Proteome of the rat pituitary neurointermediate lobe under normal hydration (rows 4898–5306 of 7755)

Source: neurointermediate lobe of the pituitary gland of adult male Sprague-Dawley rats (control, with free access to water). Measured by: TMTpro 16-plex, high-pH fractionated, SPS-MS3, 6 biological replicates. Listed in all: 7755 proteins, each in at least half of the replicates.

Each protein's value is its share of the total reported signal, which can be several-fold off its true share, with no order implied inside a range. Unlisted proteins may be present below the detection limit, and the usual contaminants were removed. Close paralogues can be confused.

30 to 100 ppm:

| Gene | Accession | Description |
| --- | --- | --- |
| Abca3 | A0A0G2K1Q8 | Phospholipid-transporting ATPase ABCA3 |
| Abcg3l4 | Q498U1 | Similar to ATP-binding cassette, sub-family G (WHITE), member 3 |
| Abl1 | E9PT20 | Tyrosine-protein kinase |
| Acad8 | M0RDK9 | Acyl-CoA dehydrogenase family, member 8 |
| Acbd7 | D3ZB36 | Acyl-CoA-binding domain-containing 7 |
| Ace2 | C7ECU5 | Angiotensin-converting enzyme |
| Acy3 | Q5M876 | N-acyl-aromatic-L-amino acid amidohydrolase (carboxylate-forming) |
| Adamts3 | D4AD55 | A disintegrin-like and metalloprotease (Reprolysin type) with thrombospondin type 1 motif, 3 (Predicted), isoform CRA_a |
| Adissp | Q4KM45 | Adipose-secreted signaling protein |
| Agap1 | A0A0G2K847 | ArfGAP with GTPase domain, ankyrin repeat and PH domain 1 |
| Agtpbp1 | A0A0G2JZV3 | ATP/GTP-binding protein 1 |
| Akr1e2 | Q5U1Y4 | 1,5-anhydro-D-fructose reductase |
| Alg10b | O88788 | Dol-P-Glc:Glc(2)Man(9)GlcNAc(2)-PP-Dol alpha-1,2-glucosyltransferase |
| Alg5 | Q4QQS6 | Dolichyl-phosphate beta-glucosyltransferase |
| Angel2 | F1LT13 | Angel homolog 2 |
| Angpt1 | F1LSB2 | Angiopoietin-1 |
| Ano1 | D4A915 | Anoctamin |
| Arfip2 | Q6AY65 | Arfaptin-2 |
| Arg1 | P07824 | Arginase-1 |
| Arg2 | O08701 | Arginase-2, mitochondrial |
| Arhgap24 | Q5U2Z7 | Rho GTPase-activating protein 24 |
| Arhgap25 | D3ZGL1 | Rho GTPase-activating protein 25 |
| Arhgap8 | Q6AYD8 | Rho GTPase-activating protein 8 |
| Arhgef5 | E9PT59 | Rho guanine nucleotide exchange factor 5 |
| Arl5a | P51646 | ADP-ribosylation factor-like protein 5A |
| Arsa | Q3KR80 | Arylsulfatase A |
| Asic1 | P55926 | Acid-sensing ion channel 1 |
| Asmtl | D4AA35 | Acetylserotonin O-methyltransferase-like |
| Aspa | Q9R1T5 | Aspartoacylase |
| Astn2 | A0A096MK06 | Astrotactin 2 |
| Atcay | Q1M168 | Caytaxin |
| Atp11b | A0A0G2K3P7 | Phospholipid-transporting ATPase |
| Atp6v1g2 | Q8R2H0 | V-type proton ATPase subunit G |
| B4galnt1 | Q10468 | Beta-1,4 N-acetylgalactosaminyltransferase 1 |
| B4galt5 | A0A0G2K3K5 | Beta-1,4-galactosyltransferase 5 |
| Bax | G3V8T9 | Apoptosis regulator BAX |
| Bbs4 | D4A8B1 | Bardet-Biedl syndrome 4 |
| Bcap29 | Q5XIU4 | B-cell receptor-associated protein |
| Bet1 | Q62896 | BET1 homolog |
| Bmp2k | F1M7M4 | BMP-2-inducible kinase |
| Bmpr2 | F1LQC5 | Receptor protein serine/threonine kinase |
| Bola3 | D3ZT98 | BolA family member 3 |
| Brms1l | B1WC78 | BRMS1-like transcriptional repressor |
| Brsk1 | B2DD29 | Serine/threonine-protein kinase BRSK1 |
| Bud31 | O70454 | Protein BUD31 homolog |
| Cacna1e | F1LNB9 | Voltage-dependent R-type calcium channel subunit alpha |
| Cacnb2 | D3ZWK0 | Calcium channel voltage-dependent subunit beta 2 |
| Camk2a | P11275 | Calcium/calmodulin-dependent protein kinase type II subunit alpha |
| Capn7 | Q499T5 | Calpain 7 |
| Casp7 | O88550 | Caspase 7, isoform CRA_c |
| Cbfb | Q66HA7 | Core-binding factor subunit beta |
| Ccdc170 | A0A1B0GWU6 | Coiled-coil domain-containing 170 |
| Ccdc28a | Q498D0 | Coiled-coil domain-containing 28A |
| Ccnt1 | D3ZC98 | Cyclin-T1 |
| Cd44 | D3ZGF1 | CD44 antigen |
| Cdc27 | Q4V8A2 | Cell division cycle protein 27 homolog |
| Cdc42bpg | D3Z837 | Non-specific serine/threonine protein kinase |
| Cdkal1 | K9N0M9 | CDK5 regulatory subunit-associated protein 1-like 1 |
| Celsr2 | G3V8P3 | Cadherin EGF LAG seven-pass G-type receptor 2 |
| Chchd4 | Q5BJN5 | Mitochondrial intermembrane space import and assembly protein 40 |
| Chn2 | A0A0G2JXD5 | Chimaerin |
| Ciao1 | Q5M7T1 | Probable cytosolic iron-sulfur protein assembly protein CIAO1 |
| Clcn5 | P51796 | H(+)/Cl(-) exchange transporter 5 |
| Cldnd1 | G3V674 | Claudin domain containing 1, isoform CRA_b |
| Clic2 | Q5M883 | Chloride intracellular channel protein 2 |
| Cluap1 | Q6AYJ5 | Clusterin-associated protein 1 |
| Clvs1 | A6JFQ6 | Clavesin-1 |
| Cndp1 | Q66HG3 | Beta-Ala-His dipeptidase |
| Cnot11 | B0BNA9 | CCR4-NOT transcription complex subunit 11 |
| Cnot7 | B3DMA5 | CCR4-NOT transcription complex subunit 7 |
| Cog8 | B5DF86 | Conserved oligomeric Golgi complex subunit 8 |
| Col14a1 | D3ZZT9 | Collagen type XIV alpha 1 chain |
| Col23a1 | Q810Y4 | Collagen alpha-1(XXIII) chain |
| Colgalt1 | B1H282 | Collagen beta(1-O)galactosyltransferase 1 |
| Commd2 | D3ZLN7 | COMM domain containing 2 (Predicted), isoform CRA_c |
| Cpeb4 | A0A0G2K3Y6 | Cytoplasmic polyadenylation element-binding protein 4 |
| Cpne1 | D4A1R8 | Copine-1 |
| Crispld2 | G3V9T1 | Cysteine-rich secretory protein LCCL domain-containing 2 |
| Crtc2 | Q3LRZ1 | CREB-regulated transcription coactivator 2 |
| Ctdp1 | A0A0G2K0J7 | Protein-serine/threonine phosphatase |
| Ctsh | A0A0H2UHL6 | Pro-cathepsin H |
| Custos | Q5I034 | Protein CUSTOS |
| Cyp46a1 | A0A0G2JWG7 | Cytochrome P450, family 46, subfamily a, polypeptide 1 |
| Ddx50 | D3ZG48 | RNA helicase |
| Dennd11 | Q0PGW2 | DENN domain-containing protein 11 |
| Dennd1a | A0A0G2K6J1 | DENN domain-containing 1A |
| Dhrsx | B2RZ76 | Dehydrogenase/reductase X-linked |
| Dock2 | F7F7H4 | Dedicator of cytokinesis 2 |
| Dopey1 | D4A0Y2 | DOP1 leucine zipper-like protein A |
| Dph5 | Q569A7 | Diphthine methyl ester synthase |
| Dsc2 | A0A0G2K3I3 | Desmocollin 2 |
| Dync2li1 | Q6AY43 | Cytoplasmic dynein 2 light intermediate chain 1 |
| Ears2 | M0RAI4 | Glutamyl-tRNA synthetase |
| Efcab14 | D3ZTM7 | EF-hand calcium-binding domain 14 |
| Eif5a2 | G3V7J7 | Eukaryotic translation initiation factor 5A |
| Elmod2 | D3ZNV6 | ELMO domain-containing 2 |
| Eng | M0RA19 | Endoglin |
| Ep400 | D3ZQ89 | E1A binding protein p400, isoform CRA_a |
| Evi5l | D3ZXM4 | Ecotropic viral integration site 5-like |
| Exosc5 | B2RZ47 | Exosc5 protein |
| Exosc7 | G3V6K3 | Exosome component 7 |
| Exosc8 | A0A0G2K5A0 | Ribosomal RNA-processing protein 43 |
| Fads1 | H2BF30 | Fatty acid desaturase 1 |
| Fam185a | B1WBS7 | RGD1562135 protein |
| Fam208a | M0RAP6 | Transcription activation suppressor |
| Fam46a | D3ZH34 | Terminal nucleotidyltransferase 5A |
| Fbxl16 | Q5MJ12 | F-box/LRR-repeat protein 16 |
| Fbxo4 | D3ZIH4 | F-box only protein 4 (Predicted) |
| Fbxw5 | Q4KLI9 | F-box/WD repeat-containing protein 5 |
| Fchsd1 | D4AD36 | FCH and double SH3 domains 1 |
| Fgl2 | Q9EPT7 | Prothrombinase FGL2 |
| Fhip1b | Q66H54 | FHF complex subunit HOOK-interacting protein 1B |
| Fmo5 | Q8K4C0 | Flavin-containing monooxygenase 5 |
| Fnbp4 | F1MAK1 | Formin-binding protein 4 |
| Fshb | B5DEM1 | Follicle stimulating hormone beta subunit |
| Fundc2 | D3ZAQ0 | FUN14 domain-containing 2 |
| Gab1 | C6JUQ2 | GRB2-associated binding protein 1 long isoform |
| Gba2 | D4A6U0 | Non-lysosomal glucosylceramidase |
| Gfm2 | F1LMZ4 | Ribosome-releasing factor 2, mitochondrial |
| Gfod2 | B1WBV3 | Glucose-fructose oxidoreductase domain-containing 2 |
| Ggact | Q4KM86 | Gamma-glutamylaminecyclotransferase |
| Ghitm | Q5XIA8 | Growth hormone-inducible transmembrane protein |
| Gimap4 | Q8K3K9 | GTPase IMAP family member 4 |
| Glce | D3ZIK0 | Heparosan-N-sulfate-glucuronate 5-epimerase |
| Gle1 | Q4KLN4 | mRNA export factor GLE1 |
| Glrx5 | D4ADD7 | Glutaredoxin 5 |
| Gnal | P38406 | Guanine nucleotide-binding protein G(olf) subunit alpha |
| Gng7 | A0A0G2JSR6 | Guanine nucleotide-binding protein subunit gamma |
| Gnl3l | D3ZMZ9 | G protein nucleolar 3-like |
| Gnmt | P13255 | Glycine N-methyltransferase |
| Gnpnat1 | B1H249 | Glucosamine 6-phosphate N-acetyltransferase |
| Grb10 | A0A0G2JYJ1 | Growth factor receptor-bound protein 10 |
| Gtf3c3 | D4A7Q9 | General transcription factor IIIC subunit 3 |
| Guf1 | D3ZHF8 | Translation factor GUF1, mitochondrial |
| Gusb | P06760 | Beta-glucuronidase |
| Haus8 | A0A0G2JUK5 | HAUS augmin-like complex subunit 8 |
| Hdac2 | F7ENH8 | Histone deacetylase 2 |
| Hdac3 | Q6P6W3 | Histone deacetylase 3 |
| Hebp1 | B4F7C7 | Hebp1 protein |
| Hebp2 | D3ZHC4 | Heme binding protein 2 (Predicted), isoform CRA_b |
| Helz | D4ADZ6 | Helicase with zinc finger |
| Hirip3 | Q4KLN1 | HIRA interacting protein 3 |
| Hs2st1 | G3V7N0 | Heparan sulfate 2-O-sulfotransferase 1 |
| Hsbp1 | Q8K3X8 | Heat shock factor-binding protein 1 |
| Hsf1 | Q63717 | Heat shock transcription factor 1 |
| Htra2 | B0BNB9 | HtrA serine peptidase 2 |
| Icam2 | Q6AXM6 | Intercellular adhesion molecule 2 |
| Idi1 | A0A0H2UHN2 | Isopentenyl-diphosphate Delta-isomerase |
| Ifi30 | Q499T2 | Gamma-interferon-inducible lysosomal thiol reductase |
| Ift27 | B4F765 | Intraflagellar transport 27 |
| Ift80 | Q66HB3 | Intraflagellar transport protein 80 homolog |
| Ift88 | A0A096MK92 | Intraflagellar transport 88 |
| Ighmbp2 | F1LQE6 | DNA-binding protein SMUBP-2 |
| Insig2 | Q80UA9 | Insulin-induced gene 2 protein |
| Ints7 | D4ADS6 | Integrator complex subunit 7 |
| Ipo8 | A0A0G2K6J6 | Importin N-terminal domain-containing protein |
| Irf9 | G3V8J4 | Interferon regulatory factor 9 |
| Itch | A0A0G2K9T1 | E3 ubiquitin-protein ligase |
| Itga2b | D3ZAC0 | Integrin subunit alpha 2b |
| Jmjd8 | Q6AY40 | JmjC domain-containing protein 8 |
| Jpt1 | A0A059NZR0 | HN1 |
| Kctd10 | Q7TPL3 | BTB/POZ domain-containing adapter for CUL3-mediated RhoA degradation protein 3 |
| Kctd8 | A6Y7S3 | Potassium channel tetramerisation domain containing 8 (Predicted) |
| Khdc4 | F1LM38 | Brings lots of money 7 |
| Khdrbs3 | F1LMN8 | KH domain-containing, RNA-binding, signal transduction-associated protein 3 |
| Klhdc4 | D3ZU48 | Kelch domain containing 4 |
| Klhdc8b | Q5XIA9 | Kelch domain-containing protein 8B |
| Klhl36 | Q66HD2 | Kelch-like protein 36 |
| Klk1 | A0A0G2JSQ7 | Kallikrein 1 |
| Kptn | B2RYG4 | Kaptin |
| Krr1 | A1A5R3 | KRR1 small subunit processome component |
| Ldhd | A0A0G2K1W9 | Lactate dehydrogenase D |
| Lig3 | A0A096MKE9 | DNA ligase |
| Llgl2 | A0A0G2JU05 | LLGL scribble cell polarity complex component 2 |
| Lmtk2 | D3ZBH5 | Lemur tyrosine kinase 2 |
| LOC100362432 | Q5XIW0 | Mitochondrial import inner membrane translocase subunit TIM23 |
| LOC100909580 | G3V7N6 | Membrane-bound O-acyltransferase domain-containing 7-like 1 |
| LOC103689968 | A0A0G2K4L3 | Zinc finger protein 622 |
| LOC103694869 | F2Z3T7 | Isochorismatase domain-containing protein 1 |
| LOC291863 | Q68G49 | Carboxylic ester hydrolase |
| LOC298116 | Q63024 | Rat alpha-2u-globulin (L type) |
| LOC679330 | A0A0G2K8L9 | Mitochondrial ribosomal protein S28 |
| LOC681820 | F1M6T7 | Glutamate-rich 5 |
| LOC684755 | M0RCA3 | Zinc finger protein-like 1 |
| LOC687696 | B0BMZ5 | LOC687696 protein |
| LOC688939 | F1LVF5 | Coiled-coil domain-containing 149 |
| Lpcat1 | Q1HAQ0 | Lysophosphatidylcholine acyltransferase 1 |
| Lpcat3 | Q5FVN0 | Lysophospholipid acyltransferase 5 |
| Luzp1 | A0A0G2K101 | Leucine zipper protein 1 |
| Lyrm9 | B2RZD7 | LYR motif-containing protein 9 |
| Lysmd2 | A0A0G2K146 | LysM domain-containing 2 |
| Magi3 | F1M7S0 | Membrane-associated guanylate kinase inverted 3 |
| Man2b2 | Q7TP34 | Ab2-450 |
| Mapkap1 | Q6AYF1 | Target of rapamycin complex 2 subunit MAPKAP1 |
| Mapkapk5 | F1LN87 | MAPK-activated protein kinase 5 |
| Mark4 | D4A6T9 | Non-specific serine/threonine protein kinase |
| Mast1 | Q810W7 | Microtubule-associated serine/threonine-protein kinase 1 |
| Mbd3 | B2RZ64 | Mbd3 protein |
| Mbp | Q5XFW1 | Myelin basic protein |
| Mcoln1 | D3ZRF9 | Mucolipin 1 (Predicted), isoform CRA_a |
| Mdga2 | A0A0H2UH93 | MAM domain-containing glycosylphosphatidylinositol anchor protein 2 |
| Med16 | A0A0G2K2K5 | Mediator of RNA polymerase II transcription subunit 16 |
| Med23 | Q5EB59 | Mediator of RNA polymerase II transcription subunit 23 |
| Mfi2 | D4ADK7 | Antigen p97 (Melanoma associated) identified by monoclonal antibodies 133.2 and 96.5 (Predicted) |
| Mib1 | D3ZUV2 | RING-type E3 ubiquitin transferase |
| Mkrn2 | Q5XI23 | Probable E3 ubiquitin-protein ligase makorin-2 |
| Mlst8 | G3V7F1 | G protein beta subunit-like |
| Mme | A0A0H2UHX5 | Atriopeptidase |
| Mpc1 | P63031 | Mitochondrial pyruvate carrier 1 |
| Mphosph8 | Q7TP67 | M-phase phosphoprotein 8 |
| Mrpl30 | P0C2C1 | Large ribosomal subunit protein uL30m |
| Mrpl32 | D4AEG6 | Mitochondrial ribosomal protein L32 |
| Mrpl42 | B5DEP4 | 28S ribosomal protein L42, mitochondrial |
| Mrpl52 | B2RYV8 | 39S ribosomal protein L52, mitochondrial |
| Mrps17 | D3ZTR1 | Mitochondrial ribosomal protein S17 |
| Mrps21l | M0R3S1 | Mitochondrial ribosomal protein S21-like |
| Msrb2 | Q4FZX5 | Methionine-R-sulfoxide reductase B2, mitochondrial |
| Mthfs | Q5M9F6 | 5-formyltetrahydrofolate cyclo-ligase |
| Mtmr3 | A0A0G2K8C7 | Phosphatidylinositol-3-phosphate phosphatase |
| Mug2 | Q6IE52 | Murinoglobulin-2 |
| Myadm | Q05BA4 | Myadm protein |
| Myh7 | G3V8B0 | Myosin-7 |
| N6amt2 | B5DEG5 | EEF1A lysine methyltransferase 1 |
| Naa38 | B2RZB6 | U6 snRNA-associated Sm-like protein LSm8 |
| Naaa | Q5KTC7 | N-acylethanolamine-hydrolyzing acid amidase |
| Naprt1 | G3V709 | Nicotinate phosphoribosyltransferase |
| Ndst1 | Q02353 | Bifunctional heparan sulfate N-deacetylase/N-sulfotransferase 1 |
| Nipal3 | D3ZZI0 | NIPA-like domain-containing 3 |
| Nrip2 | D3ZPL0 | Nuclear receptor-interacting protein 2 |
| Nrp1 | Q9QWJ9 | Neuropilin-1 |
| Ntn4 | F1M4Q9 | Netrin 4 |
| Nubp2 | Q68FS1 | Cytosolic Fe-S cluster assembly factor NUBP2 |
| Nudcd2 | Q5M823 | NudC domain-containing protein 2 |
| Nudt18 | B0BNL9 | Nudix (Nucleoside diphosphate linked moiety X)-type motif 18 |
| Odf2 | A0A0H2UHM4 | Outer dense fiber protein 2 |
| Orc3 | Q4R180 | Origin recognition complex subunit 3 |
| Pak4 | B5DF62 | Non-specific serine/threonine protein kinase |
| Paox | D3Z8W0 | Polyamine oxidase |
| Pcnt | D3ZMY8 | Pericentrin |
| Pde1a | Q9EPR9 | Phosphodiesterase |
| Phf5a | B4F759 | PHD finger protein 5A |
| Pigk | Q5XIP2 | GPI-anchor transamidase |
| Pigx | Q60GF7 | GPI alpha-1,4-mannosyltransferase I, stabilizing subunit |
| Pih1d1 | Q4V7F5 | PIH1 domain-containing protein 1 |
| Pik3ca | A0A0G2K344 | Phosphatidylinositol 4,5-bisphosphate 3-kinase catalytic subunit alpha isoform |
| Plau | Q3KR76 | Urokinase-type plasminogen activator |
| Plcg2 | P24135 | 1-phosphatidylinositol 4,5-bisphosphate phosphodiesterase gamma-2 |
| Pld5 | F1MA92 | Phospholipase D family, member 5 |
| Plgrkt | D4ACN8 | Plasminogen receptor (KT) |
| Plpp1 | O08564 | Phospholipid phosphatase 1 |
| Pmch | P14200 | Pro-MCH |
| Polr2d | D4A259 | Polymerase (RNA) II (DNA directed) polypeptide D (Predicted) |
| Polr2h | G3V678 | DNA-directed RNA polymerases I, II, and III subunit RPABC3 |
| Polr2i | D4A531 | DNA-directed RNA polymerase subunit |
| Polr3d | Q4FZS9 | Polymerase (RNA) III (DNA directed) polypeptide D |
| Pomp | A5HKJ3 | Proteasome maturation protein |
| Pop1 | A0A0G2K4R5 | POP1 homolog, ribonuclease P/MRP subunit |
| Ppcdc | D3ZZZ5 | Phosphopantothenoylcysteine decarboxylase |
| Prodh | F1MAR6 | Proline dehydrogenase |
| Prpf40b | F1LTJ8 | Pre-mRNA-processing factor 40 homolog B |
| Prrt3 | D3ZWQ0 | Proline-rich transmembrane protein 3 |
| Psd3 | D3ZFY7 | Pleckstrin and Sec7 domain-containing 3 |
| Psme4 | A0A0G2K9R9 | Proteasome activator subunit 4 |
| Ptms | B3DM95 | Parathymosin |
| Ptpmt1 | P0C089 | Phosphatidylglycerophosphatase and protein-tyrosine phosphatase 1 |
| Pttg1ip | Q6P767 | Pituitary tumor-transforming gene 1 protein-interacting protein |
| Pus7 | D4ADZ9 | Pseudouridine synthase 7 |
| Pycard | G3V8L1 | PYD and CARD domain-containing |
| Q71DI1 | Q71DI1 | Dermcidin |
| Qtrt2 | M0RB91 | Queuine tRNA-ribosyltransferase accessory subunit 2 |
| Rab19 | Q5M7U5 | Ras-related protein Rab-19 |
| Rab3d | Q63942 | GTP-binding protein Rab-3D |
| Rab3ip | A0A0G2K1B4 | Rab-3A-interacting protein |
| Rab8a | P35280 | Ras-related protein Rab-8A |
| Rbbp5 | D3ZC01 | RB-binding protein 5, histone lysine methyltransferase complex subunit |
| Rbm22 | Q4V7D7 | Pre-mRNA-splicing factor RBM22 |
| Rbmx | Q4V898 | RNA-binding motif protein, X chromosome |
| Retsat | G3V7V6 | All-trans-13,14-dihydroretinol saturase, isoform CRA_b |
| Rfc1 | Q9Z2R7 | Replication factor C subunit 1 |
| RGD1305713 | Q505I4 | UPF0235 protein C15orf40 homolog |
| RGD1308147 | Q5M888 | UPF0415 protein C7orf25 homolog |
| RGD1310553 | Q5RJT0 | Ashwin |
| RGD1311783 | D3ZLX2 | BLOC-1-related complex subunit 7 |
| RGD1559896 | D3ZY47 | Similar to RIKEN cDNA 2310022B05 |
| RGD1561609 | D3Z881 | TBC1 domain family, member 4 |
| RGD1562037 | F1M6T3 | Junctional cadherin 5-associated |
| RGD1562399 | D3ZAS1 | 40S ribosomal protein S2 |
| RGD1564804 | D4A7G9 | Similar to chromosome 1 open reading frame 50 |
| Rictor | F1M4J0 | RPTOR-independent companion of MTOR, complex 2 |
| Ripk2 | Q3B7U0 | Ripk2 protein |
| Rpe | A0A0G2JW38 | Ribulose-phosphate 3-epimerase |
| Rpl37 | P61928 | Large ribosomal subunit protein eL37 |
| Rps20 | P60868 | Small ribosomal subunit protein uS10 |
| Rps6ka4 | D3ZSB7 | Ribosomal protein S6 kinase |
| Rps6ka6 | A0A0G2JXA6 | Non-specific serine/threonine protein kinase |
| Rps6kc1 | A0A0G2KB60 | Non-specific serine/threonine protein kinase |
| Rpusd4 | Q4QQT0 | Pseudouridylate synthase RPUSD4, mitochondrial |
| Rsl1d1 | Q7TQ86 | Ribosomal L1 domain-containing protein 1 |
| Rsph4a | D4A8S8 | Radial spoke head protein 4 homolog A |
| RT1-Ba | Q5UT80 | MHC class II antigen |
| S100a9 | A0A0H2UHJ1 | Protein S100-A9 |
| Scarf2 | D3ZBQ5 | Scavenger receptor class F, member 2 |
| Scn3a | F1LX08 | Sodium channel protein |
| Scn3b | Q9JK00 | Sodium channel regulatory subunit beta-3 |
| Sde2 | A0A0G2KA69 | Replication stress response regulator SDE2 |
| Sdf2 | D4A4H5 | Stromal cell derived factor 2 (Predicted), isoform CRA_b |
| Sdr39u1 | D3ZYY0 | Short chain dehydrogenase/reductase family 39U, member 1 |
| Sdsl | A0A6N3IN21 | Serine dehydratase-like |
| Selenos | Q8VHV8 | Selenoprotein S |
| Sema4b | Q4KM50 | Sema4b protein |
| Senp6 | F1LU78 | SUMO-specific peptidase 6 |
| Sephs2 | A1A5S4 | Selenide, water dikinase |
| Sept10 | A0A0H2UI27 | Septin |
| Serinc3 | Q5U2V2 | Serine incorporator 3 |
| Sestd1 | B5DFL9 | SEC14 and spectrin domain-containing 1 |
| Setd1a | A0A0G2K6T6 | SET domain-containing 1A, histone lysine methyltransferase |
| Sez6 | F1MA42 | Seizure-related 6 homolog |
| Sez6l2 | D4A6P1 | RCG40132, isoform CRA_a |
| Sfrp1 | F1LLX7 | Secreted frizzled-related protein 1 |
| Sgcd | F1LYS7 | Sarcoglycan, delta |
| Sgce | Q6YAT4 | Epsilon-sarcoglycan |
| Sgsm3 | F1LQU9 | RUN and TBC1 domain-containing protein 3 |
| Sh3bgrl3 | B2RZ27 | SH3 domain-binding glutamic acid-rich-like protein 3 |
| Sh3bp1 | D3ZFJ3 | SH3 domain-binding protein 1 |
| Sharpin | Q9EQL9 | Sharpin |
| Sirt3 | C6ZII9 | NAD-dependent protein deacetylase |
| Six6 | D3ZCC7 | SIX homeobox 6 |
| Slc15a2 | Q5U401 | Solute carrier family 15 (H+/peptide transporter), member 2 |
| Slc20a2 | Q63488 | Sodium-dependent phosphate transporter 2 |
| Slc22a23 | Q9QZG1 | Solute carrier family 22 member 23 |
| Slc2a1 | P11167 | Solute carrier family 2, facilitated glucose transporter member 1 |
| Slc38a3 | Q9JHZ9 | Sodium-coupled neutral amino acid transporter 3 |
| Slirp | D4A4W6 | RCG20695, isoform CRA_b |
| Slitrk6 | D3ZP44 | SLIT and NTRK-like family, member 6 |
| Smad2 | O70436 | Mothers against decapentaplegic homolog 2 |
| Smarca1 | D3ZIE5 | SWI/SNF-related, matrix-associated, actin-dependent regulator of chromatin, subfamily a, member 1 |
| Smndc1 | Q4QQU6 | Survival of motor neuron-related-splicing factor 30 |
| Smpd4 | F1MAK9 | Sphingomyelin phosphodiesterase 4 |
| Smpdl3b | Q4V7D9 | Acid sphingomyelinase-like phosphodiesterase |
| Snrpb2 | B5DEQ4 | RCG27500, isoform CRA_c |
| Snx25 | F1M998 | Sorting nexin 25 |
| Soat1 | G3V6J2 | O-acyltransferase |
| Soga1 | A0A0G2KA88 | Suppressor of glucose, autophagy-associated 1 |
| Sparcl1 | G3V7X5 | SPARC-like protein 1 |
| Sphk2 | Q6AYB2 | RCG53912, isoform CRA_a |
| Sptbn4 | A0A0G2K677 | Spectrin beta chain |
| Sqstm1 | O08623 | Sequestosome-1 |
| Srp72 | Q32PZ7 | Signal recognition particle subunit SRP72 |
| Srsf2 | Q6PDU1 | Serine/arginine-rich splicing factor 2 |
| Srsf5 | Q09167 | Serine/arginine-rich splicing factor 5 |
| Ssfa2 | D3ZLC3 | ITPR-interacting domain-containing 2 |
| Stard10 | A0A0G2KB11 | StAR-related lipid transfer domain-containing 10 |
| Stbd1 | Q5FVN1 | Starch-binding domain-containing protein 1 |
| Sts | G3V9E5 | Steroid sulfatase |
| Sumo3 | Q5XIF4 | Small ubiquitin-related modifier 3 |
| Syt12 | P97610 | Synaptotagmin-12 |
| Tanc2 | A0A0G2K9J0 | Protein TANC2 |
| Taok2 | F1LSD5 | Serine/threonine-protein kinase TAO2 |
| Tbc1d10a | Q587K3 | Potential RabGAP |
| Tbc1d2 | B5DFA1 | TBC1 domain family member 2A |
| Tbc1d22b | Q6U1J1 | TBC domain-containing protein |
| Tbc1d9 | A0A0G2K9K0 | TBC1 domain family member 9 |
| Tbcb | Q1RP74 | RCG53953, isoform CRA_a |
| Tctn2 | Q3B7D3 | Tectonic-2 |
| Tex10 | D4A401 | Testis expressed gene 10 (Predicted) |
| Thoc1 | Q6TUH4 | THO complex subunit 1 |
| Tle3 | Q9JIT3 | Transducin-like enhancer protein 3 |
| Tmem132a | G3V963 | RCG47487, isoform CRA_b |
| Tmem209 | Q68FR5 | Transmembrane protein 209 |
| Tmem245 | D3ZR79 | Transmembrane protein 245 |
| Tmem94 | F1LUG5 | Transmembrane protein 94 |
| Tns3 | F1LN91 | Tensin 3 |
| Tomm40l | A4F267 | Mitochondrial import receptor subunit TOM40B |
| Tomm5 | A0A1B0GWY3 | RCG54790, isoform CRA_c |
| Tor1aip2 | Q6P752 | Torsin-1A-interacting protein 2 |
| Tor3a | Q5M936 | Torsin-3A |
| Tp53bp2 | F1M5H6 | Tumor protein p53-binding protein, 2 |
| Tprkb | G3V805 | EKC/KEOPS complex subunit Tprkb |
| Trappc2b | D3ZVF4 | Trafficking protein particle complex subunit 2B |
| Trappc6a | D4A3S0 | Trafficking protein particle complex 6A |
| Trim16 | D3ZW47 | Tripartite motif-containing 16 |
| Trpm7 | Q925B3 | Transient receptor potential cation channel subfamily M member 7 |
| Trpv2 | Q9WUD2 | Transient receptor potential cation channel subfamily V member 2 |
| Tsen15 | A0A0G2K1V3 | Similar to RIKEN cDNA 5730449L18 (Predicted), isoform CRA_a |
| Tshb | P04652 | Thyrotropin subunit beta |
| Tspan14 | D4A0Z1 | Tetraspanin |
| Tspan7 | B3STU1 | Tetraspanin |
| Tstd1 | M0R7U2 | RCG20339, isoform CRA_b |
| Ube2d2 | P62839 | Ubiquitin-conjugating enzyme E2 D2 |
| Ubl5 | A9UMW0 | Ubiquitin-like protein 5 |
| Unk | D3ZV40 | Unk zinc finger |
| Usp30 | D3ZPG5 | Ubiquitin carboxyl-terminal hydrolase 30 |
| Utp20 | F1LXT3 | UTP20 small subunit processome component |
| Vezf1 | F1M8R0 | Vascular endothelial zinc finger 1 |
| Vps37b | D3ZU64 | VPS37B subunit of ESCRT-I |
| Vti1a | F1LT41 | Vesicle transport through interaction with t-SNAREs homolog 1A |
| Wdr43 | G3V920 | WD repeat-containing protein 43 |
| Wdr92 | B1WC85 | RCG23253, isoform CRA_a |
| Wibg | D3ZGY1 | PYM homolog 1, exon junction complex-associated factor |
| Yipf4 | Q5M7T4 | Protein YIPF4 |
| Zdhhc20 | E9PT74 | Palmitoyltransferase |
| Zeb1 | Q62947 | Zinc finger E-box-binding homeobox 1 |
| Zer1 | F1LQI6 | Zyg-11-related, cell cycle regulator |
| Zfand2b | Q4KLG9 | AN1-type zinc finger protein 2B |
| Zfp787 | D3ZDN6 | Similar to TTF-I interacting peptide 20 |
| Zfyve28 | D3ZTZ1 | Zinc finger FYVE-type-containing 28 |
| Zgpat | Q5PPF5 | Zinc finger CCCH-type with G patch domain-containing protein |
| Zmat2 | D4AD01 |  |
| Zzz3 | M0R9X4 | Zinc finger, ZZ-type-containing 3 |